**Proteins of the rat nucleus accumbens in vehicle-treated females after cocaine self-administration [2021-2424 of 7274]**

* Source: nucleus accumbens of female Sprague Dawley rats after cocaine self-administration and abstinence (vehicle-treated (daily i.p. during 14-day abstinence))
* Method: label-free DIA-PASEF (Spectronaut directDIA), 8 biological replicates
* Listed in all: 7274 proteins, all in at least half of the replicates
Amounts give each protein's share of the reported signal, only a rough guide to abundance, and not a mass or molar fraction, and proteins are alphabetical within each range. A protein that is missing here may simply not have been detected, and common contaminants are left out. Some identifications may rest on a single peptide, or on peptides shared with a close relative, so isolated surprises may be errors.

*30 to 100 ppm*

| gene name | name |
| --- | --- |
| A1bg | Alpha-1B-glycoprotein |
| A1i3 | Alpha-1-inhibitor 3 |
| Aak1 | AP2 associated kinase 1 |
| Aatk | Apoptosis-associated tyrosine kinase |
| Abcb11 | Bile salt export pump |
| Abcb7 | Iron-sulfur clusters transporter ABCB7, mitochondrial |
| Abcb8 | Mitochondrial potassium channel ATP-binding subunit |
| Abhd14b | Putative protein-lysine deacylase ABHD14B |
| Abi1 | Abl interactor 1 |
| Acap2 | Arf-GAP with coiled-coil, ANK repeat and PH domain-containing protein 2 |
| Acat2 | Acetyl-CoA acetyltransferase, cytosolic |
| Aco1 | Cytoplasmic aconitate hydratase |
| Acot13 | Acyl-CoA thioesterase 13 |
| Acsl3 | Fatty acid CoA ligase Acsl3 |
| Acsm5 | medium-chain acyl-CoA ligase |
| Actr10 | Actin related protein 10 |
| Acy1a | Aminoacylase-1A |
| Adgrb1 | Adhesion G protein-coupled receptor B1 |
| Adgrl3 | Adhesion G protein-coupled receptor L3 |
| Agfg2 | ArfGAP with FG repeats 2 |
| Agpat1 | 1-acyl-sn-glycerol-3-phosphate acyltransferase |
| Ahcyl2 | Adenosylhomocysteinase-like 2 |
| Ahi1 | Abelson helper integration site 1 |
| Ahsg | Alpha-2-HS-glycoprotein |
| Ajm1 | Apical junction component 1 homolog |
| Akap1 | A-kinase anchor protein 1, mitochondrial |
| Akap12 | A-kinase anchor protein 12 |
| Akt3 | RAC-gamma serine/threonine-protein kinase |
| Aldh18a1 | Delta-1-pyrroline-5-carboxylate synthase |
| Aldh1a1 | Aldehyde dehydrogenase 1A1 |
| Aldoart2 | Fructose-bisphosphate aldolase |
| Ank1 | Ankyrin 1 |
| Ankrd46 | Ankyrin repeat domain-containing protein 46 |
| Anxa11 | Annexin |
| Anxa4 | Annexin |
| Ap2b1-ps1 | AP complex subunit beta |
| Apc | APC regulator of WNT signaling pathway |
| Apoa1 | Apolipoprotein A-I |
| Arf6 | ADP-ribosylation factor 6 |
| Arhgap23 | Rho GTPase activating protein 23 |
| Arhgdib | Rho GDP dissociation inhibitor beta |
| Arhgef2 | Rho guanine nucleotide exchange factor 2 |
| Armc1 | Armadillo repeat-containing protein 1 |
| Aspa | Aspartoacylase |
| Atg3 | Ubiquitin-like-conjugating enzyme ATG3 |
| Atp5mpl | ATP synthase subunit ATP5MPL, mitochondrial |
| Atp9a | Phospholipid-transporting ATPase |
| Atxn2l | Ataxin 2-like |
| Avl9 | AVL9 cell migration associated |
| Bag5 | BAG family molecular chaperone regulator 5 |
| Bcas3 | BCAS3, microtubule associated cell migration factor |
| Bcs1l | Mitochondrial chaperone BCS1 |
| Begain | Brain-enriched guanylate kinase-associated |
| Blmh | Bleomycin hydrolase |
| Blvra | Biliverdin reductase A |
| Borcs5 | BLOC-1-related complex subunit 5 |
| Btbd8 | BTB/POZ domain-containing protein 8 |
| Bzw1 | eIF5-mimic protein 2 |
| Cacna2d2 | Voltage-dependent calcium channel subunit alpha-2/delta-2 |
| Cacnb4 | Voltage-dependent L-type calcium channel subunit beta-4 |
| Capns1 | Calpain small subunit 1 |
| Cbl | E3 ubiquitin-protein ligase CBL |
| Cbx1 | Chromobox 1 |
| Cc2d1b | Coiled-coil and C2 domain-containing protein 1B |
| Ccdc115 | Coiled-coil domain containing 115 |
| Ccdc177 | Coiled-coil domain containing 177 |
| Ccdc6 | Coiled-coil domain containing 6 |
| Ccser2 | Coiled-coil serine-rich protein 2 |
| Cd151 | CD151 antigen |
| Cdh4 | Cadherin-4 |
| Cdip1 | Cell death-inducing p53-target protein 1 |
| Cdk5rap3 | CDK5 regulatory subunit-associated protein 3 |
| Cep170b | Centrosomal protein 170B |
| Cfh | Complement factor H |
| Chmp2a | Charged multivesicular body protein 2a |
| Chmp2b | Charged multivesicular body protein 2B |
| Chmp5 | Charged multivesicular body protein 5 |
| Ckap5 | Cytoskeleton associated protein 5 |
| Clcn6 | Chloride channel protein |
| Clec4f | C-type lectin domain family 4 member F |
| Clvs1 | Clavesin-1 |
| Cnih2 | Protein cornichon homolog 2 |
| Coa7 | Cytochrome c oxidase assembly factor 7 |
| Col2a1 | Collagen alpha-1(II) chain |
| Commd6 | COMM domain-containing protein 6 |
| Copb2 | Coatomer subunit beta' |
| Coq6 | Ubiquinone biosynthesis monooxygenase COQ6, mitochondrial |
| Cp | Ceruloplasmin |
| Cpq | Carboxypeptidase Q |
| Crabp1 | Cellular retinoic acid-binding protein 1 |
| Csnk1g3 | Casein kinase I isoform gamma-3 |
| Csnk2b | Casein kinase II subunit beta |
| Ctnnd2 | Catenin delta 2 |
| Ctsb | Cathepsin B |
| Cul4b | Cullin 4B |
| Dbt | Dihydrolipoamide acetyltransferase component of pyruvate dehydrogenase complex |
| Dctn3 | Dynactin subunit 3 |
| Dcun1d1 | DCN1-like protein |
| Ddhd2 | DDHD domain containing 2 |
| Ddx17 | RNA helicase |
| Ddx19b | RNA helicase |
| Ddx21 | Nucleolar RNA helicase 2 |
| Ddx39a | ATP-dependent RNA helicase DDX39A |
| Depdc5 | DEP domain containing 5, GATOR1 subcomplex subunit |
| Dgke | Diacylglycerol kinase |
| Dgkh | Diacylglycerol kinase |
| Dgki | Diacylglycerol kinase iota |
| Dglucy | D-glutamate cyclase |
| Dhrs7b | Dehydrogenase/reductase SDR family member 7B |
| Dlgap2 | DLG associated protein 2 |
| Dmac1 | Distal membrane arm assembly component 1 |
| Dmwd | DM1 locus, WD repeat containing |
| Dnaja1 | DnaJ homolog subfamily A member 1 |
| Dnaja3 | DnaJ heat shock protein family (Hsp40) member A3 |
| Dnal1 | Dynein axonemal light chain 1 |
| Dnm3 | Dynamin-3 |
| Dync1li2 | Cytoplasmic dynein 1 light intermediate chain 2 |
| Ech1 | Delta(3,5)-Delta(2,4)-dienoyl-CoA isomerase, mitochondrial |
| Eeig1 | Estrogen-induced osteoclastogenesis regulator 1 |
| Efhd1 | EF-hand domain family, member D1 |
| Efr3b | EFR3 homolog B |
| Ehd1 | EH domain-containing protein 1 |
| Ehd4 | EH-domain containing 4 |
| Eif2b4 | Translation initiation factor eIF2B subunit delta |
| Eif3e | Eukaryotic translation initiation factor 3 subunit E |
| Eif3m | Eukaryotic translation initiation factor 3 subunit M |
| Eif4g2 | Eukaryotic translation initiation factor 4 gamma 2 |
| Eif6 | Eukaryotic translation initiation factor 6 |
| Elavl2 | ELAV-like protein |
| Elp3 | Elongator complex protein 3 |
| Emd | Emerin |
| Eml2 | EMAP like 2 |
| ENSRNOG00000068816 | Large ribosomal subunit protein mL50 |
| Epm2aip1 | EPM2A interacting protein 1 |
| Exoc1 | Exocyst complex component 1 |
| Exoc2 | Exocyst complex component 2 |
| Fah | Fumarylacetoacetase |
| Fahd1 | Oxaloacetate tautomerase FAHD1, mitochondrial |
| Fam210a | Protein FAM210A |
| Fam234b | Protein FAM234B |
| Fam98b | Family with sequence similarity 98, member B |
| Fga | Fibrinogen alpha chain |
| Fgb | Fibrinogen beta chain |
| Fhl1 | Four and a half LIM domains protein 1 |
| Fkbp2 | peptidylprolyl isomerase |
| Frmd5 | FERM domain containing 5 |
| Fsd1 | Fibronectin type III and SPRY domain-containing protein 1 |
| G3bp2 | G3BP stress granule assembly factor 2 |
| G6pc1 | Amine oxidase |
| G6pdx | Glucose-6-phosphate 1-dehydrogenase |
| Gabrb3 | Gamma-aminobutyric acid receptor subunit beta-3 |
| Gak | Cyclin-G-associated kinase |
| Galk1 | galactokinase |
| Galm | Galactose mutarotase |
| Gart | Trifunctional purine biosynthetic protein adenosine-3 |
| Gfod1 | Glucose-fructose oxidoreductase domain containing 1 |
| Gfpt1 | Glutamine--fructose-6-phosphate aminotransferase [isomerizing] 1 |
| Gga1 | Golgi associated, gamma adaptin ear containing, ARF binding protein 1 |
| Ggt7 | Glutathione hydrolase 7 |
| Gk | Glycerol kinase |
| Gla | Alpha-galactosidase |
| Glrx3 | Glutaredoxin-3 |
| Gna13 | Guanine nucleotide-binding protein subunit alpha-13 |
| Gng4 | Guanine nucleotide-binding protein subunit gamma |
| Gng5 | Guanine nucleotide-binding protein G(I)/G(S)/G(O) subunit gamma-5 |
| Golga7 | Golgin subfamily A member 7 |
| Golga7b | Golgin A7 family, member B |
| Golm2 | Protein GOLM2 |
| Gpc4 | Glypican 4 |
| Gpx1 | Glutathione peroxidase 1 |
| Gpx4 | Phospholipid hydroperoxide glutathione peroxidase |
| Grk5 | G protein-coupled receptor kinase 5 |
| Grk6 | G protein-coupled receptor kinase |
| Grm7 | Metabotropic glutamate receptor 7 |
| Gspt1 | Eukaryotic peptide chain release factor GTP-binding subunit |
| Gsr | Glutathione reductase |
| Gsta4 | Glutathione S-transferase alpha-4 |
| Gtf2b | Transcription initiation factor IIB |
| Guk1 | guanylate kinase |
| Hadh | Hydroxyacyl-coenzyme A dehydrogenase, mitochondrial |
| Hapln4 | Hyaluronan and proteoglycan link protein 4 |
| Hectd4 | HECT domain E3 ubiquitin protein ligase 4 |
| Hexb | Beta-hexosaminidase subunit beta |
| Higd2a | HIG1 hypoxia inducible domain family, member 2A |
| Hint3 | Adenosine 5'-monophosphoramidase HINT3 |
| Hlcs | Holocarboxylase synthetase |
| Hnrnpa0 | Heterogeneous nuclear ribonucleoprotein A0 |
| Hnrnpul1 | Heterogeneous nuclear ribonucleoprotein U-like 1 |
| Hsdl1 | Inactive hydroxysteroid dehydrogenase-like protein 1 |
| Hspa1a/Hspa1b | Heat shock 70 kDa protein 1A |
| Hspg2 | Heparan sulfate proteoglycan 2 |
| Ift22 | Intraflagellar transport protein 22 homolog |
| Iqsec3 | IQ motif and SEC7 domain-containing protein 3 |
| Ist1 | IST1 homolog |
| Itgb1 | Integrin beta |
| Itih4 | Inter-alpha-trypsin inhibitor heavy chain 4 |
| Jam3 | Junctional adhesion molecule C |
| Kcna4 | Potassium voltage-gated channel subfamily A member 4 |
| Kcnb1 | Potassium voltage-gated channel subfamily B member 1 |
| Kcnd2 | A-type voltage-gated potassium channel KCND2 |
| Khsrp | Far upstream element-binding protein 2 |
| Kif1a | Kinesin-like protein KIF1A |
| Kif1c | Kinesin-like protein KIF1C |
| Kif5b | Kinesin-1 heavy chain |
| Kifbp | KIF-binding protein |
| L2hgdh | L-2-hydroxyglutarate dehydrogenase, mitochondrial |
| Lama4 | Laminin subunit alpha 4 |
| Lamtor1 | Ragulator complex protein LAMTOR1 |
| Lcmt1 | Leucine carboxyl methyltransferase 1 |
| LOC134486654 | Large ribosomal subunit protein eL21 |
| Lrp1 | Prolow-density lipoprotein receptor-related protein 1 |
| Lrrtm1 | Leucine-rich repeat transmembrane neuronal protein 1 |
| Luc7l2 | RNA-binding protein Luc7-like |
| Lyplal1 | palmitoyl-protein hydrolase |
| Madd | MAP kinase-activating death domain protein |
| Magi1 | Membrane associated guanylate kinase, WW and PDZ domain containing 1 |
| Map1s | Microtubule-associated protein 1S |
| Mapk10 | Mitogen-activated protein kinase 10 |
| Mark3 | non-specific serine/threonine protein kinase |
| Mars1 | Methionine--tRNA ligase, cytoplasmic |
| Mblac2 | Metallo-beta-lactamase domain containing 2 |
| Mccc1 | Methylcrotonyl-CoA carboxylase subunit 1 |
| Mcu | Calcium uniporter protein |
| Mecr | Enoyl-[acyl-carrier-protein] reductase, mitochondrial |
| Mesd | LRP chaperone MESD |
| Mlip | Muscular LMNA-interacting protein |
| Mpst | 3-mercaptopyruvate sulfurtransferase |
| Mri1 | Methylthioribose-1-phosphate isomerase |
| Mrpl1 | Large ribosomal subunit protein uL1m |
| Mrps27 | Mitochondrial ribosomal protein S27 |
| Mt-cyb | Cytochrome b |
| Mtor | Serine/threonine-protein kinase mTOR |
| Myef2 | Myelin expression factor 2 |
| Ndel1 | Nuclear distribution protein nudE-like 1 |
| Ndufa1 | NADH dehydrogenase [ubiquinone] 1 alpha subcomplex subunit 1 |
| Ndufb3 | NADH dehydrogenase [ubiquinone] 1 beta subcomplex subunit 3 |
| Necab1 | N-terminal EF-hand calcium-binding protein 1 |
| Nectin1 | Nectin cell adhesion molecule 1 |
| Nemf | Nuclear export mediator factor |
| Nexn | Nexilin |
| Nfs1 | Cysteine desulfurase |
| Nfu1 | NFU1 iron-sulfur cluster scaffold homolog, mitochondrial |
| Nipsnap3a | Nipsnap homolog 3A (C. elegans) |
| Nmt1 | Glycylpeptide N-tetradecanoyltransferase 1 |
| Npepl1 | Aminopeptidase-like 1 |
| Nptx2 | Neuronal pentraxin-2 |
| Nrap | Nebulin-related anchoring protein |
| Nudt11 | diphosphoinositol-polyphosphate diphosphatase |
| Nudt19 | Acyl-coenzyme A diphosphatase NUDT19 |
| Nup93 | Nuclear pore complex protein Nup93 |
| Nup98 | Nuclear pore complex protein Nup98-Nup96 |
| Oga | Protein O-GlcNAcase |
| Opalin | Opalin |
| Pabpc4 | Polyadenylate-binding protein |
| Pacsin3 | Protein kinase C and casein kinase substrate in neurons 3 |
| Pafah1b3 | Platelet-activating factor acetylhydrolase IB subunit alpha1 |
| Pccb | Propionyl-CoA carboxylase beta chain, mitochondrial |
| Pcdh1 | Protocadherin 1 |
| Pcyox1l | Pcyox1l protein |
| Pcyt2 | Ethanolamine-phosphate cytidylyltransferase |
| Pde4d | 3',5'-cyclic-AMP phosphodiesterase 4D |
| Pde4dip | Phosphodiesterase 4D interacting protein |
| Pdia4 | Protein disulfide-isomerase |
| Pdlim5 | PDZ and LIM domain protein 5 |
| Pex5l | PEX5-related protein |
| Pip5k1c | Phosphatidylinositol-4-phosphate 5-kinase type 1 gamma |
| Pitpnm1 | Membrane-associated phosphatidylinositol transfer protein 1 |
| Pitpnm2 | Phosphatidylinositol transfer protein, membrane-associated 2 |
| Pitrm1 | Pitrilysin metalloproteinase 1 |
| Plcg1 | 1-phosphatidylinositol 4,5-bisphosphate phosphodiesterase gamma-1 |
| Plcl2 | Phosphoinositide phospholipase C |
| Plxna1 | Plexin A1 |
| Plxna4 | Plexin A4 |
| Poldip3 | DNA polymerase delta interacting protein 3 |
| Polr2e | DNA-directed RNA polymerases I, II, and III subunit RPABC1 |
| Ppa2 | inorganic diphosphatase |
| Ppp2r5c | Serine/threonine-protein phosphatase 2A 56 kDa regulatory subunit |
| Ppp2r5d | Serine/threonine-protein phosphatase 2A 56 kDa regulatory subunit |
| Ppp6c | Serine/threonine-protein phosphatase 6 catalytic subunit |
| Preb | Guanine nucleotide-exchange factor SEC12 |
| Prep | Prolyl endopeptidase |
| Prex2 | Phosphatidylinositol-3,4,5-trisphosphate-dependent Rac exchange factor 2 |
| Prpf38b | Pre-mRNA-splicing factor 38B |
| Prrt2 | Proline-rich transmembrane protein 2 |
| Prune2 | Protein prune homolog 2 |
| Prxl2b | Prostamide/prostaglandin F synthase |
| Psmd6 | 26S proteasome non-ATPase regulatory subunit 6 |
| Psmd7 | Proteasome 26S subunit, non-ATPase 7 |
| Psmd8 | 26S proteasome non-ATPase regulatory subunit 8 |
| Psmd9 | 26S proteasome non-ATPase regulatory subunit 9 |
| Ptgr2 | Prostaglandin reductase 2 |
| Ptpn23 | Protein tyrosine phosphatase, non-receptor type 23 |
| Ptprf | Receptor-type tyrosine-protein phosphatase F |
| Pwwp3a | PWWP domain-containing DNA repair factor 3A |
| Rab24 | Max dimerization protein 3 |
| Rab6b | RAB6B, member RAS oncogene family |
| Rab9b | RAB9B, member RAS oncogene family |
| Rabggtb | Geranylgeranyl transferase type-2 subunit beta |
| Rac3 | Rac family small GTPase 3 |
| Rack1 | Small ribosomal subunit protein RACK1 |
| Ralgapa1 | Ral GTPase activating protein catalytic subunit alpha 1 |
| Raph1 | Ras association (RalGDS/AF-6) and pleckstrin homology domains 1 |
| Rasa1 | Ras GTPase-activating protein 1 |
| Rasgrp2 | RAS guanyl-releasing protein 2 |
| Rbm5 | RNA-binding protein 5 |
| Rcan1 | Calcipressin-1 |
| Rdx | Radixin |
| Rgs17 | Regulator of G-protein signaling 17 |
| Rin1 | Ras and Rab interactor 1 |
| Rpl28 | Large ribosomal subunit protein eL28 |
| Rpl36l3 | 60S ribosomal protein L36 |
| Rpl38 | Large ribosomal subunit protein eL38 |
| Rplp1 | Large ribosomal subunit protein P1 |
| Rps12l9 | 40S ribosomal protein S12 |
| S100a1 | Protein S100-A1 |
| Sae1 | SUMO-activating enzyme subunit 1 |
| Samm50 | Sorting and assembly machinery component 50 homolog |
| Scarb2 | Lysosome membrane protein 2 |
| Scgn | Secretagogin |
| Scn2a | Sodium channel protein |
| Scn4b | Sodium voltage-gated channel beta subunit 4 |
| Sec16a | Protein transport protein sec16 |
| Sec61a2 | SEC61 translocon subunit alpha 2 |
| Serbp1 | SERPINE1 mRNA-binding protein 1 |
| Sf3b4 | Splicing factor 3B subunit 4 |
| Sh2d5 | SH2 domain containing 5 |
| Sh3glb1 | Endophilin-B1 |
| Sh3kbp1 | SH3 domain-containing kinase-binding protein 1 |
| Slc24a4 | Solute carrier family 24 member 4 |
| Slc25a27 | Solute carrier family 25, member 27 |
| Slc27a1 | long-chain-fatty-acid--CoA ligase |
| Slc30a9 | Proton-coupled zinc antiporter SLC30A9, mitochondrial |
| Slc44a1 | Choline transporter-like protein 1 |
| Slc44a2 | Choline transporter-like protein |
| Slc4a10 | Sodium-driven chloride bicarbonate exchanger |
| Slc6a9 | Sodium- and chloride-dependent glycine transporter 1 |
| Slmap | Sarcolemma associated protein |
| Sncg | Gamma-synuclein |
| Snrpa1 | Small nuclear ribonucleoprotein polypeptide A' |
| Snx1 | Sorting nexin-1 |
| Snx12 | Sorting nexin 12 |
| Sparc | SPARC |
| Sphk2 | Sphingosine kinase 2 |
| Spryd4 | SPRY domain-containing protein 4 |
| Srm | Spermidine synthase |
| Stk26 | non-specific serine/threonine protein kinase |
| Stmn2 | Stathmin-2 |
| Stmn4 | Stathmin-4 |
| Strip2 | Striatin interacting protein 2 |
| Strn3 | Striatin-3 |
| Strn4 | Striatin 4 |
| Stx18 | Syntaxin-18 |
| Suclg2 | Succinate--CoA ligase |
| Susd2 | Sushi domain containing 2 |
| Syn3 | Synapsin-3 |
| Syt12 | Synaptotagmin-12 |
| Sytl2 | Synaptotagmin-like 2 |
| Tbc1d17 | TBC1 domain family, member 17 |
| Tcea1 | Transcription elongation factor A protein 1 |
| Tfg | Trafficking from ER to golgi regulator |
| Tgm2 | Protein-glutamine gamma-glutamyltransferase 2 |
| Timm21 | Mitochondrial import inner membrane translocase subunit Tim21 |
| Tmed10 | Transmembrane emp24 domain-containing protein 10 |
| Tmem38a | Trimeric intracellular cation channel type A |
| Tmx2 | Thioredoxin-related transmembrane protein 2 |
| Tmx4 | Thioredoxin-related transmembrane protein 4 |
| Tnik | non-specific serine/threonine protein kinase |
| Tomm40l | Mitochondrial import receptor subunit TOM40B |
| Tpd52 | Tumor protein D52 |
| Tpd52l1 | TPD52 like 1 |
| Tpd52l2 | Tumor protein D54 |
| Tph2 | Tryptophan 5-hydroxylase 2 |
| Trappc4 | Trafficking protein particle complex subunit |
| Trpv1 | Transient receptor potential cation channel subfamily V member 1 |
| Tsc1 | Hamartin |
| Tspan2 | Tetraspanin-2 |
| Tsr2 | Pre-rRNA-processing protein TSR2 homolog |
| Tusc2 | Tumor suppressor 2, mitochondrial calcium regulator |
| Twf1 | Twinfilin-1 |
| Twf2 | Twinfilin actin-binding protein 2 |
| Uba3 | NEDD8-activating enzyme E1 catalytic subunit |
| Ube2r2 | Ubiquitin-conjugating enzyme E2R 2 |
| Ube4b | Ubiquitin conjugation factor E4 |
| Ubxn4 | UBX domain-containing protein 4 |
| Ufd1 | Ubiquitin recognition factor in ER-associated degradation protein 1 |
| Uprt | Uracil phosphoribosyltransferase homolog |
| Uqcc5 | Ubiquinol-cytochrome c reductase complex assembly factor 5 |
| Usp39 | ubiquitinyl hydrolase 1 |
| Usp7 | Ubiquitin carboxyl-terminal hydrolase 7 |
| Usp9x | ubiquitinyl hydrolase 1 |
| Vipas39 | Spermatogenesis-defective protein 39 homolog |
| Vma21 | Vacuolar ATPase assembly factor VMA21 |
| Vps35l | VPS35 endosomal protein-sorting factor-like |
| Vps45 | Vacuolar protein sorting-associated protein 45 |
| Washc4 | WASH complex subunit 4 |
| Wbp2 | WW domain binding protein 2 |
| Wdr47 | WD repeat domain 47 |
| Wipf3 | WAS/WASL-interacting protein family member 3 |
| Wipi2 | WD repeat domain phosphoinositide-interacting protein 2 |
| Yars2 | Tyrosine--tRNA ligase, mitochondrial |
| Ybx1 | Y-box-binding protein 1 |
| Zc2hc1a | Zinc finger, C2HC-type containing 1A |
| Zfr | Zinc finger RNA-binding protein |
| Zfyve19 | Zinc finger FYVE-type containing 19 |